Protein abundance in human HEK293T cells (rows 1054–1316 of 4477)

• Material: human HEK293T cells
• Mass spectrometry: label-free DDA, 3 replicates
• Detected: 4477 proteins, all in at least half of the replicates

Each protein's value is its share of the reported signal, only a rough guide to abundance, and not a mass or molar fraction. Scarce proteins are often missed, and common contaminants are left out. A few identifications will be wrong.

{"rank": 1054, "gene": "GEMIN5", "description": "Gem-associated protein 5", "share (ppm)": 120}
{"rank": 1055, "gene": "SORD", "description": "Sorbitol dehydrogenase", "share (ppm)": 120}
{"rank": 1056, "gene": "TMED9", "description": "Transmembrane emp24 domain-containing protein 9", "share (ppm)": 120}
{"rank": 1057, "gene": "MCMBP", "description": "Mini-chromosome maintenance complex-binding protein", "share (ppm)": 120}
{"rank": 1058, "gene": "MRPL1", "description": "Large ribosomal subunit protein uL1m", "share (ppm)": 120}
{"rank": 1059, "gene": "QNG1", "description": "Queuosine 5'-phosphate N-glycosylase/hydrolase", "share (ppm)": 120}
{"rank": 1060, "gene": "CENPL", "description": "Centromere protein L", "share (ppm)": 120}
{"rank": 1061, "gene": "AP3B1", "description": "AP-3 complex subunit beta-1", "share (ppm)": 110}
{"rank": 1062, "gene": "CDK5", "description": "Cyclin-dependent kinase 5", "share (ppm)": 110}
{"rank": 1063, "gene": "PPAT", "description": "Amidophosphoribosyltransferase", "share (ppm)": 110}
{"rank": 1064, "gene": "BMS1", "description": "Ribosome biogenesis protein BMS1 homolog", "share (ppm)": 110}
{"rank": 1065, "gene": "SRRM2", "description": "Serine/arginine repetitive matrix protein 2", "share (ppm)": 110}
{"rank": 1066, "gene": "CARM1", "description": "Histone-arginine methyltransferase CARM1", "share (ppm)": 110}
{"rank": 1067, "gene": "ELOB", "description": "Elongin-B", "share (ppm)": 110}
{"rank": 1068, "gene": "USP5", "description": "Ubiquitin carboxyl-terminal hydrolase 5", "share (ppm)": 110}
{"rank": 1069, "gene": "SUCLG1", "description": "Succinate--CoA ligase [ADP/GDP-forming] subunit alpha, mitochondrial", "share (ppm)": 110}
{"rank": 1070, "gene": "PPID", "description": "Peptidyl-prolyl cis-trans isomerase D", "share (ppm)": 110}
{"rank": 1071, "gene": "COPS4", "description": "COP9 signalosome complex subunit 4", "share (ppm)": 110}
{"rank": 1072, "gene": "G3BP2", "description": "Ras GTPase-activating protein-binding protein 2", "share (ppm)": 110}
{"rank": 1073, "gene": "NOP14", "description": "Nucleolar protein 14", "share (ppm)": 110}
{"rank": 1074, "gene": "EMD", "description": "Emerin", "share (ppm)": 110}
{"rank": 1075, "gene": "DDX47", "description": "Probable ATP-dependent RNA helicase DDX47", "share (ppm)": 110}
{"rank": 1076, "gene": "PNN", "description": "Pinin", "share (ppm)": 110}
{"rank": 1077, "gene": "CTNNA1", "description": "Catenin alpha-1", "share (ppm)": 110}
{"rank": 1078, "gene": "RBM28", "description": "RNA-binding protein 28", "share (ppm)": 110}
{"rank": 1079, "gene": "ADSS2", "description": "Adenylosuccinate synthetase isozyme 2", "share (ppm)": 110}
{"rank": 1080, "gene": "CDC73", "description": "Parafibromin", "share (ppm)": 110}
{"rank": 1081, "gene": "EIF2B2", "description": "Translation initiation factor eIF2B subunit beta", "share (ppm)": 110}
{"rank": 1082, "gene": "CAPNS1", "description": "Calpain small subunit 1", "share (ppm)": 110}
{"rank": 1083, "gene": "IGF2BP3", "description": "Insulin-like growth factor 2 mRNA-binding protein 3", "share (ppm)": 110}
{"rank": 1084, "gene": "SMARCA4", "description": "SWI/SNF-related matrix-associated actin-dependent regulator of chromatin subfamily A member 4", "share (ppm)": 110}
{"rank": 1085, "gene": "MRPL3", "description": "Large ribosomal subunit protein uL3m", "share (ppm)": 110}
{"rank": 1086, "gene": "WDR12", "description": "Ribosome biogenesis protein WDR12", "share (ppm)": 110}
{"rank": 1087, "gene": "TEX10", "description": "Testis-expressed protein 10", "share (ppm)": 110}
{"rank": 1088, "gene": "CNN3", "description": "Calponin-3", "share (ppm)": 110}
{"rank": 1089, "gene": "CYFIP1", "description": "Cytoplasmic FMR1-interacting protein 1", "share (ppm)": 110}
{"rank": 1090, "gene": "KIF11", "description": "Kinesin-like protein KIF11", "share (ppm)": 110}
{"rank": 1091, "gene": "MAT2B", "description": "Methionine adenosyltransferase 2 subunit beta", "share (ppm)": 110}
{"rank": 1092, "gene": "ATXN2L", "description": "Ataxin-2-like protein", "share (ppm)": 110}
{"rank": 1093, "gene": "RFC2", "description": "Replication factor C subunit 2", "share (ppm)": 110}
{"rank": 1094, "gene": "AK4", "description": "Adenylate kinase 4, mitochondrial", "share (ppm)": 110}
{"rank": 1095, "gene": "UBE2O", "description": "(E3-independent) E2 ubiquitin-conjugating enzyme", "share (ppm)": 110}
{"rank": 1096, "gene": "TOMM70", "description": "Mitochondrial import receptor subunit TOM70", "share (ppm)": 110}
{"rank": 1097, "gene": "PTCD3", "description": "Small ribosomal subunit protein mS39", "share (ppm)": 110}
{"rank": 1098, "gene": "RRP1", "description": "Ribosomal RNA processing protein 1 homolog A", "share (ppm)": 110}
{"rank": 1099, "gene": "MORF4L1", "description": "Mortality factor 4-like protein 1", "share (ppm)": 110}
{"rank": 1100, "gene": "CTTN", "description": "Src substrate cortactin", "share (ppm)": 110}
{"rank": 1101, "gene": "NOSIP", "description": "Nitric oxide synthase-interacting protein", "share (ppm)": 110}
{"rank": 1102, "gene": "H1-10", "description": "Histone H1.10", "share (ppm)": 110}
{"rank": 1103, "gene": "DCUN1D5", "description": "DCN1-like protein 5", "share (ppm)": 110}
{"rank": 1104, "gene": "MGST3", "description": "Glutathione S-transferase 3, mitochondrial", "share (ppm)": 110}
{"rank": 1105, "gene": "PSMG1", "description": "Proteasome assembly chaperone 1", "share (ppm)": 110}
{"rank": 1106, "gene": "HSPBP1", "description": "Hsp70-binding protein 1", "share (ppm)": 110}
{"rank": 1107, "gene": "PPP6C", "description": "Serine/threonine-protein phosphatase 6 catalytic subunit", "share (ppm)": 110}
{"rank": 1108, "gene": "SYNGR2", "description": "Synaptogyrin-2", "share (ppm)": 110}
{"rank": 1109, "gene": "CBX5", "description": "Chromobox protein homolog 5", "share (ppm)": 110}
{"rank": 1110, "gene": "DDX42", "description": "ATP-dependent RNA helicase DDX42", "share (ppm)": 110}
{"rank": 1111, "gene": "UCK2", "description": "Uridine-cytidine kinase 2", "share (ppm)": 110}
{"rank": 1112, "gene": "PSIP1", "description": "PC4 and SFRS1-interacting protein", "share (ppm)": 110}
{"rank": 1113, "gene": "PPAN", "description": "Suppressor of SWI4 1 homolog", "share (ppm)": 110}
{"rank": 1114, "gene": "CIRBP", "description": "Cold-inducible RNA-binding protein", "share (ppm)": 110}
{"rank": 1115, "gene": "EXOSC3", "description": "Exosome complex component RRP40", "share (ppm)": 110}
{"rank": 1116, "gene": "EMC1", "description": "ER membrane protein complex subunit 1", "share (ppm)": 110}
{"rank": 1117, "gene": "MAP2K2", "description": "Dual specificity mitogen-activated protein kinase kinase 2", "share (ppm)": 110}
{"rank": 1118, "gene": "UTP18", "description": "U3 small nucleolar RNA-associated protein 18 homolog", "share (ppm)": 110}
{"rank": 1119, "gene": "LAMP2", "description": "Lysosome-associated membrane glycoprotein 2", "share (ppm)": 110}
{"rank": 1120, "gene": "SRP54", "description": "Signal recognition particle subunit SRP54", "share (ppm)": 110}
{"rank": 1121, "gene": "AURKB", "description": "Aurora kinase B", "share (ppm)": 110}
{"rank": 1122, "gene": "PPIF", "description": "Peptidyl-prolyl cis-trans isomerase F, mitochondrial", "share (ppm)": 110}
{"rank": 1123, "gene": "CNOT1", "description": "CCR4-NOT transcription complex subunit 1", "share (ppm)": 110}
{"rank": 1124, "gene": "TXNL1", "description": "Thioredoxin-like protein 1", "share (ppm)": 110}
{"rank": 1125, "gene": "APEH", "description": "Acylamino-acid-releasing enzyme", "share (ppm)": 110}
{"rank": 1126, "gene": "MRPL19", "description": "Large ribosomal subunit protein bL19m", "share (ppm)": 110}
{"rank": 1127, "gene": "FSCN1", "description": "Fascin", "share (ppm)": 110}
{"rank": 1128, "gene": "UFC1", "description": "Ubiquitin-fold modifier-conjugating enzyme 1", "share (ppm)": 110}
{"rank": 1129, "gene": "HK2", "description": "Hexokinase-2", "share (ppm)": 110}
{"rank": 1130, "gene": "PHF23", "description": "PHD finger protein 23", "share (ppm)": 110}
{"rank": 1131, "gene": "FANCI", "description": "Fanconi anemia group I protein", "share (ppm)": 110}
{"rank": 1132, "gene": "AHCYL1", "description": "S-adenosylhomocysteine hydrolase-like protein 1", "share (ppm)": 110}
{"rank": 1133, "gene": "PDAP1", "description": "28 kDa heat- and acid-stable phosphoprotein", "share (ppm)": 110}
{"rank": 1134, "gene": "NIP7", "description": "60S ribosome subunit biogenesis protein NIP7 homolog", "share (ppm)": 110}
{"rank": 1135, "gene": "SACM1L", "description": "Phosphatidylinositol-3-phosphatase SAC1", "share (ppm)": 100}
{"rank": 1136, "gene": "CHERP", "description": "Calcium homeostasis endoplasmic reticulum protein", "share (ppm)": 100}
{"rank": 1137, "gene": "STK26", "description": "Serine/threonine-protein kinase 26", "share (ppm)": 100}
{"rank": 1138, "gene": "MESD", "description": "LRP chaperone MESD", "share (ppm)": 100}
{"rank": 1139, "gene": "MRPL12", "description": "Large ribosomal subunit protein bL12m", "share (ppm)": 100}
{"rank": 1140, "gene": "PLRG1", "description": "Pleiotropic regulator 1", "share (ppm)": 100}
{"rank": 1141, "gene": "PRPF4", "description": "U4/U6 small nuclear ribonucleoprotein Prp4", "share (ppm)": 100}
{"rank": 1142, "gene": "TMED5", "description": "Transmembrane emp24 domain-containing protein 5", "share (ppm)": 100}
{"rank": 1143, "gene": "NOMO2", "description": "BOS complex subunit NOMO2", "share (ppm)": 100}
{"rank": 1144, "gene": "ABHD10", "description": "Palmitoyl-protein thioesterase ABHD10, mitochondrial", "share (ppm)": 100}
{"rank": 1145, "gene": "RBM26", "description": "RNA-binding protein 26", "share (ppm)": 100}
{"rank": 1146, "gene": "SEC24C", "description": "Protein transport protein Sec24C", "share (ppm)": 100}
{"rank": 1147, "gene": "KPNA4", "description": "Importin subunit alpha-3", "share (ppm)": 100}
{"rank": 1148, "gene": "UQCRQ", "description": "Cytochrome b-c1 complex subunit 8", "share (ppm)": 100}
{"rank": 1149, "gene": "EXOSC6", "description": "Exosome complex component MTR3", "share (ppm)": 100}
{"rank": 1150, "gene": "NUP188", "description": "Nucleoporin NUP188", "share (ppm)": 100}
{"rank": 1151, "gene": "SNRPF", "description": "Small nuclear ribonucleoprotein F", "share (ppm)": 100}
{"rank": 1152, "gene": "HMOX1", "description": "Heme oxygenase 1", "share (ppm)": 100}
{"rank": 1153, "gene": "UBE2C", "description": "Ubiquitin-conjugating enzyme E2 C", "share (ppm)": 100}
{"rank": 1154, "gene": "TIMM44", "description": "Mitochondrial import inner membrane translocase subunit TIM44", "share (ppm)": 100}
{"rank": 1155, "gene": "DHX36", "description": "ATP-dependent DNA/RNA helicase DHX36", "share (ppm)": 100}
{"rank": 1156, "gene": "ARPC1A", "description": "Actin-related protein 2/3 complex subunit 1A", "share (ppm)": 100}
{"rank": 1157, "gene": "RPS29", "description": "Small ribosomal subunit protein uS14", "share (ppm)": 100}
{"rank": 1158, "gene": "ABHD14B", "description": "Putative protein-lysine deacylase ABHD14B", "share (ppm)": 100}
{"rank": 1159, "gene": "RSU1", "description": "Ras suppressor protein 1", "share (ppm)": 100}
{"rank": 1160, "gene": "SNW1", "description": "SNW domain-containing protein 1", "share (ppm)": 100}
{"rank": 1161, "gene": "MYDGF", "description": "Myeloid-derived growth factor", "share (ppm)": 100}
{"rank": 1162, "gene": "MRPL15", "description": "Large ribosomal subunit protein uL15m", "share (ppm)": 100}
{"rank": 1163, "gene": "ATP6V1B2", "description": "V-type proton ATPase subunit B, brain isoform", "share (ppm)": 100}
{"rank": 1164, "gene": "CYP51A1", "description": "Lanosterol 14-alpha demethylase", "share (ppm)": 100}
{"rank": 1165, "gene": "TBCD", "description": "Tubulin-specific chaperone D", "share (ppm)": 100}
{"rank": 1166, "gene": "PCNP", "description": "PEST proteolytic signal-containing nuclear protein", "share (ppm)": 100}
{"rank": 1167, "gene": "RRBP1", "description": "Ribosome-binding protein 1", "share (ppm)": 100}
{"rank": 1168, "gene": "ARL1", "description": "ADP-ribosylation factor-like protein 1", "share (ppm)": 100}
{"rank": 1169, "gene": "NUP50", "description": "Nuclear pore complex protein Nup50", "share (ppm)": 100}
{"rank": 1170, "gene": "GET3", "description": "ATPase GET3", "share (ppm)": 100}
{"rank": 1171, "gene": "DUSP3", "description": "Dual specificity protein phosphatase 3", "share (ppm)": 100}
{"rank": 1172, "gene": "EIF3K", "description": "Eukaryotic translation initiation factor 3 subunit K", "share (ppm)": 100}
{"rank": 1173, "gene": "PRKAG1", "description": "5'-AMP-activated protein kinase subunit gamma-1", "share (ppm)": 99}
{"rank": 1174, "gene": "GSS", "description": "Glutathione synthetase", "share (ppm)": 99}
{"rank": 1175, "gene": "BCAS2", "description": "Pre-mRNA-splicing factor SPF27", "share (ppm)": 99}
{"rank": 1176, "gene": "FXR1", "description": "RNA-binding protein FXR1", "share (ppm)": 99}
{"rank": 1177, "gene": "BZW2", "description": "eIF5-mimic protein 1", "share (ppm)": 99}
{"rank": 1178, "gene": "ANXA7", "description": "Annexin A7", "share (ppm)": 99}
{"rank": 1179, "gene": "LYPLA1", "description": "Acyl-protein thioesterase 1", "share (ppm)": 99}
{"rank": 1180, "gene": "NTMT1", "description": "N-terminal Xaa-Pro-Lys N-methyltransferase 1", "share (ppm)": 98}
{"rank": 1181, "gene": "PDCD10", "description": "Programmed cell death protein 10", "share (ppm)": 98}
{"rank": 1182, "gene": "RAVER1", "description": "Ribonucleoprotein PTB-binding 1", "share (ppm)": 98}
{"rank": 1183, "gene": "ATAD1", "description": "Outer mitochondrial transmembrane helix translocase", "share (ppm)": 98}
{"rank": 1184, "gene": "TXLNA", "description": "Alpha-taxilin", "share (ppm)": 98}
{"rank": 1185, "gene": "AK1", "description": "Adenylate kinase isoenzyme 1", "share (ppm)": 98}
{"rank": 1186, "gene": "CARS1", "description": "Cysteine--tRNA ligase, cytoplasmic", "share (ppm)": 98}
{"rank": 1187, "gene": "SRRM1", "description": "Serine/arginine repetitive matrix protein 1", "share (ppm)": 98}
{"rank": 1188, "gene": "PPP5C", "description": "Serine/threonine-protein phosphatase 5", "share (ppm)": 97}
{"rank": 1189, "gene": "LAMP1", "description": "Lysosome-associated membrane glycoprotein 1", "share (ppm)": 97}
{"rank": 1190, "gene": "CDV3", "description": "Protein CDV3 homolog", "share (ppm)": 97}
{"rank": 1191, "gene": "ADK", "description": "Adenosine kinase", "share (ppm)": 97}
{"rank": 1192, "gene": "THOC2", "description": "THO complex subunit 2", "share (ppm)": 97}
{"rank": 1193, "gene": "LARS2", "description": "Leucine--tRNA ligase, mitochondrial", "share (ppm)": 97}
{"rank": 1194, "gene": "SAP18", "description": "Histone deacetylase complex subunit SAP18", "share (ppm)": 97}
{"rank": 1195, "gene": "PRKACA", "description": "cAMP-dependent protein kinase catalytic subunit alpha", "share (ppm)": 97}
{"rank": 1196, "gene": "VAPB", "description": "Vesicle-associated membrane protein-associated protein B/C", "share (ppm)": 97}
{"rank": 1197, "gene": "ATP6V0D1", "description": "V-type proton ATPase subunit d 1", "share (ppm)": 97}
{"rank": 1198, "gene": "PFKM", "description": "ATP-dependent 6-phosphofructokinase, muscle type", "share (ppm)": 97}
{"rank": 1199, "gene": "GBF1", "description": "Golgi-specific brefeldin A-resistance guanine nucleotide exchange factor 1", "share (ppm)": 97}
{"rank": 1200, "gene": "EHD1", "description": "EH domain-containing protein 1", "share (ppm)": 97}
{"rank": 1201, "gene": "THOC3", "description": "THO complex subunit 3", "share (ppm)": 97}
{"rank": 1202, "gene": "SLX9", "description": "Ribosome biogenesis protein SLX9 homolog", "share (ppm)": 97}
{"rank": 1203, "gene": "UGGT1", "description": "UDP-glucose:glycoprotein glucosyltransferase 1", "share (ppm)": 97}
{"rank": 1204, "gene": "ATP6V1E1", "description": "V-type proton ATPase subunit E 1", "share (ppm)": 96}
{"rank": 1205, "gene": "THOC6", "description": "THO complex subunit 6", "share (ppm)": 96}
{"rank": 1206, "gene": "AP2A2", "description": "AP-2 complex subunit alpha-2", "share (ppm)": 96}
{"rank": 1207, "gene": "SEC23A", "description": "Protein transport protein Sec23A", "share (ppm)": 96}
{"rank": 1208, "gene": "DNAJA2", "description": "DnaJ homolog subfamily A member 2", "share (ppm)": 96}
{"rank": 1209, "gene": "COPG2", "description": "Coatomer subunit gamma-2", "share (ppm)": 95}
{"rank": 1210, "gene": "CLPP", "description": "ATP-dependent Clp protease proteolytic subunit, mitochondrial", "share (ppm)": 95}
{"rank": 1211, "gene": "DDX56", "description": "Probable ATP-dependent RNA helicase DDX56", "share (ppm)": 95}
{"rank": 1212, "gene": "CELF1", "description": "CUGBP Elav-like family member 1", "share (ppm)": 95}
{"rank": 1213, "gene": "HDDC2", "description": "5'-deoxynucleotidase HDDC2", "share (ppm)": 95}
{"rank": 1214, "gene": "PITRM1", "description": "Presequence protease, mitochondrial", "share (ppm)": 95}
{"rank": 1215, "gene": "CUTA", "description": "Protein CutA", "share (ppm)": 95}
{"rank": 1216, "gene": "CSTF2", "description": "Cleavage stimulation factor subunit 2", "share (ppm)": 95}
{"rank": 1217, "gene": "EFHD2", "description": "EF-hand domain-containing protein D2", "share (ppm)": 95}
{"rank": 1218, "gene": "TXNDC17", "description": "Thioredoxin domain-containing protein 17", "share (ppm)": 95}
{"rank": 1219, "gene": "MAGED2", "description": "Melanoma-associated antigen D2", "share (ppm)": 94}
{"rank": 1220, "gene": "NAE1", "description": "NEDD8-activating enzyme E1 regulatory subunit", "share (ppm)": 94}
{"rank": 1221, "gene": "IMPA1", "description": "Inositol monophosphatase 1", "share (ppm)": 94}
{"rank": 1222, "gene": "PDXP", "description": "Chronophin", "share (ppm)": 94}
{"rank": 1223, "gene": "FAM98A", "description": "Protein FAM98A", "share (ppm)": 94}
{"rank": 1224, "gene": "VTA1", "description": "Vacuolar protein sorting-associated protein VTA1 homolog", "share (ppm)": 94}
{"rank": 1225, "gene": "RAB18", "description": "Ras-related protein Rab-18", "share (ppm)": 94}
{"rank": 1226, "gene": "NIPSNAP2", "description": "Protein NipSnap homolog 2", "share (ppm)": 94}
{"rank": 1227, "gene": "VPS29", "description": "Vacuolar protein sorting-associated protein 29", "share (ppm)": 93}
{"rank": 1228, "gene": "RAE1", "description": "mRNA export factor RAE1", "share (ppm)": 93}
{"rank": 1229, "gene": "NDUFAF3", "description": "NADH dehydrogenase [ubiquinone] 1 alpha subcomplex assembly factor 3", "share (ppm)": 93}
{"rank": 1230, "gene": "TWF1", "description": "Twinfilin-1", "share (ppm)": 93}
{"rank": 1231, "gene": "PSMD4", "description": "26S proteasome non-ATPase regulatory subunit 4", "share (ppm)": 93}
{"rank": 1232, "gene": "MOGS", "description": "Mannosyl-oligosaccharide glucosidase", "share (ppm)": 93}
{"rank": 1233, "gene": "AP1M1", "description": "AP-1 complex subunit mu-1", "share (ppm)": 93}
{"rank": 1234, "gene": "ERP44", "description": "Endoplasmic reticulum resident protein 44", "share (ppm)": 93}
{"rank": 1235, "gene": "PTPA", "description": "Serine/threonine-protein phosphatase 2A activator", "share (ppm)": 93}
{"rank": 1236, "gene": "GDI1", "description": "Rab GDP dissociation inhibitor alpha", "share (ppm)": 93}
{"rank": 1237, "gene": "DYNC1LI1", "description": "Cytoplasmic dynein 1 light intermediate chain 1", "share (ppm)": 93}
{"rank": 1238, "gene": "VPS4A", "description": "Vacuolar protein sorting-associated protein 4A", "share (ppm)": 93}
{"rank": 1239, "gene": "MRPL9", "description": "Large ribosomal subunit protein bL9m", "share (ppm)": 93}
{"rank": 1240, "gene": "CPSF7", "description": "Cleavage and polyadenylation specificity factor subunit 7", "share (ppm)": 93}
{"rank": 1241, "gene": "PFKL", "description": "ATP-dependent 6-phosphofructokinase, liver type", "share (ppm)": 93}
{"rank": 1242, "gene": "DCTN3", "description": "Dynactin subunit 3", "share (ppm)": 93}
{"rank": 1243, "gene": "SUPT5H", "description": "Transcription elongation factor SPT5", "share (ppm)": 92}
{"rank": 1244, "gene": "WDR43", "description": "WD repeat-containing protein 43", "share (ppm)": 92}
{"rank": 1245, "gene": "APMAP", "description": "Adipocyte plasma membrane-associated protein", "share (ppm)": 92}
{"rank": 1246, "gene": "SKP1", "description": "S-phase kinase-associated protein 1", "share (ppm)": 92}
{"rank": 1247, "gene": "MRPL17", "description": "Large ribosomal subunit protein bL17m", "share (ppm)": 92}
{"rank": 1248, "gene": "SUCLA2", "description": "Succinate--CoA ligase [ADP-forming] subunit beta, mitochondrial", "share (ppm)": 92}
{"rank": 1249, "gene": "EXOSC7", "description": "Exosome complex component RRP42", "share (ppm)": 92}
{"rank": 1250, "gene": "SAMM50", "description": "Sorting and assembly machinery component 50 homolog", "share (ppm)": 92}
{"rank": 1251, "gene": "EPHX1", "description": "Epoxide hydrolase 1", "share (ppm)": 92}
{"rank": 1252, "gene": "UBL4A", "description": "Ubiquitin-like protein 4A", "share (ppm)": 91}
{"rank": 1253, "gene": "AAAS", "description": "Aladin", "share (ppm)": 90}
{"rank": 1254, "gene": "NHP2", "description": "H/ACA ribonucleoprotein complex subunit 2", "share (ppm)": 90}
{"rank": 1255, "gene": "CFAP20", "description": "Cilia- and flagella-associated protein 20", "share (ppm)": 90}
{"rank": 1256, "gene": "WDR6", "description": "tRNA (34-2'-O)-methyltransferase regulator WDR6", "share (ppm)": 90}
{"rank": 1257, "gene": "DIAPH1", "description": "Protein diaphanous homolog 1", "share (ppm)": 90}
{"rank": 1258, "gene": "PDXK", "description": "Pyridoxal kinase", "share (ppm)": 90}
{"rank": 1259, "gene": "CEBPZ", "description": "CCAAT/enhancer-binding protein zeta", "share (ppm)": 90}
{"rank": 1260, "gene": "CNOT9", "description": "CCR4-NOT transcription complex subunit 9", "share (ppm)": 90}
{"rank": 1261, "gene": "NDUFAF4", "description": "NADH dehydrogenase [ubiquinone] 1 alpha subcomplex assembly factor 4", "share (ppm)": 90}
{"rank": 1262, "gene": "SPCS3", "description": "Signal peptidase complex subunit 3", "share (ppm)": 90}
{"rank": 1263, "gene": "ARPC5", "description": "Actin-related protein 2/3 complex subunit 5", "share (ppm)": 90}
{"rank": 1264, "gene": "CUL3", "description": "Cullin-3", "share (ppm)": 90}
{"rank": 1265, "gene": "ACO1", "description": "Cytoplasmic aconitate hydratase", "share (ppm)": 90}
{"rank": 1266, "gene": "DPM1", "description": "Dolichol-phosphate mannosyltransferase subunit 1", "share (ppm)": 89}
{"rank": 1267, "gene": "PIN1", "description": "Peptidyl-prolyl cis-trans isomerase NIMA-interacting 1", "share (ppm)": 89}
{"rank": 1268, "gene": "CTNND1", "description": "Catenin delta-1", "share (ppm)": 89}
{"rank": 1269, "gene": "ENAH", "description": "Protein enabled homolog", "share (ppm)": 89}
{"rank": 1270, "gene": "DAZAP1", "description": "DAZ-associated protein 1", "share (ppm)": 89}
{"rank": 1271, "gene": "LSM8", "description": "U6 snRNA-associated Sm-like protein LSm8", "share (ppm)": 89}
{"rank": 1272, "gene": "TCAF1", "description": "TRPM8 channel-associated factor 1", "share (ppm)": 89}
{"rank": 1273, "gene": "SCAMP3", "description": "Secretory carrier-associated membrane protein 3", "share (ppm)": 89}
{"rank": 1274, "gene": "GAPVD1", "description": "GTPase-activating protein and VPS9 domain-containing protein 1", "share (ppm)": 89}
{"rank": 1275, "gene": "ACSL3", "description": "Fatty acid CoA ligase Acsl3", "share (ppm)": 89}
{"rank": 1276, "gene": "CDK11B", "description": "Cyclin-dependent kinase 11B", "share (ppm)": 88}
{"rank": 1277, "gene": "GFPT1", "description": "Glutamine--fructose-6-phosphate aminotransferase [isomerizing] 1", "share (ppm)": 88}
{"rank": 1278, "gene": "ATP5MG", "description": "ATP synthase F(0) complex subunit g, mitochondrial", "share (ppm)": 88}
{"rank": 1279, "gene": "CNDP2", "description": "Cytosolic non-specific dipeptidase", "share (ppm)": 88}
{"rank": 1280, "gene": "DIABLO", "description": "Diablo IAP-binding mitochondrial protein", "share (ppm)": 88}
{"rank": 1281, "gene": "GSTK1", "description": "Glutathione S-transferase kappa 1", "share (ppm)": 88}
{"rank": 1282, "gene": "UAP1", "description": "UDP-N-acetylhexosamine pyrophosphorylase", "share (ppm)": 88}
{"rank": 1283, "gene": "AKR1A1", "description": "Aldo-keto reductase family 1 member A1", "share (ppm)": 88}
{"rank": 1284, "gene": "TTC4", "description": "Tetratricopeptide repeat protein 4", "share (ppm)": 88}
{"rank": 1285, "gene": "TBCE", "description": "Tubulin-specific chaperone E", "share (ppm)": 87}
{"rank": 1286, "gene": "NCKAP1", "description": "Nck-associated protein 1", "share (ppm)": 87}
{"rank": 1287, "gene": "ACIN1", "description": "Apoptotic chromatin condensation inducer in the nucleus", "share (ppm)": 87}
{"rank": 1288, "gene": "EMC2", "description": "ER membrane protein complex subunit 2", "share (ppm)": 87}
{"rank": 1289, "gene": "COPS8", "description": "COP9 signalosome complex subunit 8", "share (ppm)": 87}
{"rank": 1290, "gene": "WDHD1", "description": "WD repeat and HMG-box DNA-binding protein 1", "share (ppm)": 87}
{"rank": 1291, "gene": "PEF1", "description": "Peflin", "share (ppm)": 87}
{"rank": 1292, "gene": "XPO7", "description": "Exportin-7", "share (ppm)": 87}
{"rank": 1293, "gene": "ELP1", "description": "Elongator complex protein 1", "share (ppm)": 87}
{"rank": 1294, "gene": "FAM136A", "description": "Protein FAM136A", "share (ppm)": 87}
{"rank": 1295, "gene": "DCPS", "description": "m7GpppX diphosphatase", "share (ppm)": 86}
{"rank": 1296, "gene": "KLC1", "description": "Kinesin light chain 1", "share (ppm)": 86}
{"rank": 1297, "gene": "ADISSP", "description": "Adipose-secreted signaling protein", "share (ppm)": 86}
{"rank": 1298, "gene": "PDCD4", "description": "Programmed cell death protein 4", "share (ppm)": 86}
{"rank": 1299, "gene": "EIF1", "description": "Eukaryotic translation initiation factor 1", "share (ppm)": 86}
{"rank": 1300, "gene": "SRP9", "description": "Signal recognition particle 9 kDa protein", "share (ppm)": 86}
{"rank": 1301, "gene": "NDUFA8", "description": "NADH dehydrogenase [ubiquinone] 1 alpha subcomplex subunit 8", "share (ppm)": 86}
{"rank": 1302, "gene": "NIT2", "description": "Omega-amidase NIT2", "share (ppm)": 86}
{"rank": 1303, "gene": "PRPF3", "description": "U4/U6 small nuclear ribonucleoprotein Prp3", "share (ppm)": 86}
{"rank": 1304, "gene": "SEH1L", "description": "Nucleoporin SEH1", "share (ppm)": 85}
{"rank": 1305, "gene": "GINS4", "description": "DNA replication complex GINS protein SLD5", "share (ppm)": 85}
{"rank": 1306, "gene": "QRICH1", "description": "Transcriptional regulator QRICH1", "share (ppm)": 85}
{"rank": 1307, "gene": "BAG2", "description": "BAG family molecular chaperone regulator 2", "share (ppm)": 85}
{"rank": 1308, "gene": "SYAP1", "description": "Synapse-associated protein 1", "share (ppm)": 85}
{"rank": 1309, "gene": "SCP2", "description": "Sterol carrier protein 2", "share (ppm)": 85}
{"rank": 1310, "gene": "PPP1R7", "description": "Protein phosphatase 1 regulatory subunit 7", "share (ppm)": 85}
{"rank": 1311, "gene": "DYNLL2", "description": "Dynein light chain 2, cytoplasmic", "share (ppm)": 85}
{"rank": 1312, "gene": "POLDIP2", "description": "Polymerase delta-interacting protein 2", "share (ppm)": 85}
{"rank": 1313, "gene": "MACROH2A2", "description": "Core histone macro-H2A.2", "share (ppm)": 85}
{"rank": 1314, "gene": "ABT1", "description": "Activator of basal transcription 1", "share (ppm)": 85}
{"rank": 1315, "gene": "MRPS17", "description": "Small ribosomal subunit protein uS17m", "share (ppm)": 85}
{"rank": 1316, "gene": "POLR1A", "description": "DNA-directed RNA polymerase I subunit RPA1", "share (ppm)": 85}